## PA2332 – Probable transcriptional regulator in Pseudomonas aeruginosa

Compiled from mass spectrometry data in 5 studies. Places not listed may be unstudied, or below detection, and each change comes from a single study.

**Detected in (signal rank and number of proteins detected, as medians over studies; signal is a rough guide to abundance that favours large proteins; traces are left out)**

- cultured cells (Pseudomonas aeruginosa with Pseudomonas phage phiKZ)  rank 1400 of 2700 (1 study)
- cultured cells (Pseudomonas aeruginosa with Pseudomonas phage WCHPA-P1)  rank 2000 of 3400 (1 study)
- cultured cells  rank 2700 of 3900 (2 studies, 2600 to 2800)

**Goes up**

- Pseudomonas aeruginosa cultured in LB medium to early stationary phase; oxaborole-resistant mutant 7 vs wild type: 1.6× (n=4)
- Pseudomonas aeruginosa cultured in LB medium to early stationary phase; oxaborole-resistant mutant 10 vs wild type: 1.7× (n=4)